**LAMP2 – Lysosomal associated membrane protein 2, Macaca fascicularis**

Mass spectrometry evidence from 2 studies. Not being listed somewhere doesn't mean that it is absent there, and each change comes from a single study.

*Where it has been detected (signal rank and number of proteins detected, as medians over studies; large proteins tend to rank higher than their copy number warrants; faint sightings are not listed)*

* spinal cord	#920 of 5200 (1 study)
* cerebral cortex	#1600 of 5300 (1 study)

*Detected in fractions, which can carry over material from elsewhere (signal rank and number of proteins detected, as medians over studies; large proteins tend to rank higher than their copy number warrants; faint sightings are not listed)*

* cerebral cortex, synaptosomes	#1500 of 7900 (1 study)